## Arabidopsis thaliana GSTF6 (Glutathione S-transferase F6)

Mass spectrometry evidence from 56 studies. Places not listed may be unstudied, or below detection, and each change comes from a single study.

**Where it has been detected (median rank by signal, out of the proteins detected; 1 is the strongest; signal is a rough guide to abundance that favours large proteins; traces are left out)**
- seed: #290 of 7800 (1 study)
- cultured cells: #300 of 5100 (2 studies, 230 to 370)
- root: #770 of 7100 (4 studies, 100 to 1900)
- seedling (Arabidopsis thaliana with Actinacidiphila bryophytorum): #490 of 2400 (1 study)
- seedling (Arabidopsis thaliana with Actinacidiphila cocklensis): #500 of 2400 (1 study)
- seedling: #700 of 4000 (17 studies, middle half 200 to 890)
- whole plant: #810 of 4600 (5 studies, 410 to 2500)
- leaf: #610 of 2500 (9 studies, middle half 430 to 740)
- rosette: #1200 of 3800 (3 studies, 480 to 1800)
- cell suspension culture: #1500 of 4800 (1 study)
- shoot: #1700 of 5200 (4 studies, 91 to 3000)

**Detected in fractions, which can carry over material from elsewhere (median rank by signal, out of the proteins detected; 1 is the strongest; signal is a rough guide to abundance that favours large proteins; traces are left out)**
- cotyledon, soluble fraction: #280 of 1800 (1 study)
- chloroplasts: #590 of 3700 (1 study)
- leaf apoplast, apoplastic fluid (Arabidopsis thaliana with Albugo laibachii): #520 of 2000 (1 study)

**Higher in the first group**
- leaves of mature rosette of Arabidopsis thaliana; ciaf1-1 mutant vs wild type Col-0: 1.7× (n=2)
- rosette leaves of hydroponically grown Arabidopsis thaliana Col-0 plants; iron deficiency vs control: 1.8× (n=4)
- leaves of hydroponically grown Arabidopsis thaliana plants carrying dexamethasone-inducible HvCKX2 (DEX:CKX); cold (5 °C, 7 days) in the dark vs 20 °C at standard light, both with dexamethasone: 1.7×
- leaves of Arabidopsis thaliana; amiNAA10 knockdown vs wild type: 2.4× (n=3)
- leaves of 28-day-old Arabidopsis thaliana plants; pNHP1 line vs wild type: 5× (n=3)
- leaves of 28-day-old Arabidopsis thaliana plants; pNHP2 line vs wild type: 6× (n=3)
- rosette leaves of 7-week-old Arabidopsis thaliana Col-0 plants grown in short days; gnat7 knockout vs wild type: 2.4× (n=4)
- apoplastic fluid from leaves of Arabidopsis thaliana; Albugo candida Nc2 infection (10 days) vs uninfected: 4.4× (n=3)
- seeds of Arabidopsis thaliana Col-0; 72 h vs 48 h after imbibition: 4.5× (n=3)
- whole seedlings of Arabidopsis thaliana Col-0 grown 3 days in the dark; 72 h white light vs 0 h (etiolated): 1.6× (n=3)
- 3-day-old Arabidopsis thaliana seedlings; heterozygous uS10c deletion vs wild type: 1.9× (n=3)
- 3-day-old Arabidopsis thaliana seedlings; bpg2 mutant with heterozygous uS10c deletion vs wild type: 3.6× (n=3)
- seedlings of Arabidopsis thaliana Col-0; 150 mM NaCl for 2 days vs untreated, in Col-0: 6.1× (n=3)
- seedlings of Arabidopsis thaliana bes1-D mutant; 150 mM NaCl for 2 days vs untreated, in bes1-D: 6.4× (n=3)
- 12-day-old Arabidopsis thaliana seedlings; snap33-1 mutant vs wild type: 10× (n=3)
- 6-day-old Arabidopsis thaliana Col-0 seedlings; lincomycin vs untreated, in Col-0: 2.3× (n=3)
- 6-day-old Arabidopsis thaliana gun1-102 mutant seedlings; lincomycin vs untreated, in gun1-102 mutant: 2.4× (n=3)
- whole Arabidopsis thaliana plants; var1-1 mutant vs wild type, under cold stress at 12 °C: 200× (n=3)
- shoots of 15-day-old Arabidopsis thaliana seedlings; ctu2 mutant vs wild type: 1.7× (n=6)
- Arabidopsis thaliana cell suspension cultures; light-grown vs dark-grown: 2.7× (n=4)
- Arabidopsis thaliana Col-0 plants; carbon starvation vs control with carbon: 2.2× (n=4)
- Arabidopsis thaliana Col-0 plants; nitrogen starvation vs control with nitrogen: 2.1× (n=4)
- Arabidopsis thaliana plants; carbon starvation vs control with carbon, in atg5 knockout: 2.7× (n=4)
- Arabidopsis thaliana plants; nitrogen starvation vs control with nitrogen, in atg5 knockout: 2.5× (n=4); this study has 4 more such comparisons

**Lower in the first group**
- roots of Arabidopsis thaliana seedlings; G. diazotrophicus PAL5 volatiles (21 days) vs no volatiles: 1.8× (n=3)
- roots of 15-day-old Arabidopsis thaliana seedlings; ctu2 mutant vs wild type: 1.7× (n=6)
- roots of 11-day-old Arabidopsis thaliana seedlings; 10 mM KNO3 vs 1 mM KNO3, in nlp7 mutant: 6× (n=4)
- roots of 11-day-old Arabidopsis thaliana seedlings; 10 mM KNO3 vs 1 mM KNO3, in anac mutant: 5.2× (n=3)

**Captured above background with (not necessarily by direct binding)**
- anti-GFP pull-downs from rosettes of 5-week-old Arabidopsis thaliana Col-0 plants; FER-GFP pull-down vs Lti6b-GFP pull-down, both infected with powdery mildew: 3.1× (n=4)
- anti-HA immunoprecipitates from Arabidopsis thaliana seedlings; 3HA-FBW2 pull-down in ago1-27 mutant vs Col-0 control: quantified only in FBW2 in ago1-27 (n=4)
- anti-GFP pull-downs from three-week-old Arabidopsis thaliana plants; SWP73B-YFP pull-down vs YFP-only control: 2.8× (n=6)